Title: TAR (HIV-1) RNA binding protein 1 (TARBP1) in Sus scrofa

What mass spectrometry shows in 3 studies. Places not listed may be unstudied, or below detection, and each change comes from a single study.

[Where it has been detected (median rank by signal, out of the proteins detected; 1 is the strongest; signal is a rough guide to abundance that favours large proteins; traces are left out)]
- liver; no. 2900 of 5600 (1 study)
- pancreas; no. 3500 of 6000 (1 study)
- pancreatic ductal organoids; no. 4200 of 8300 (1 study)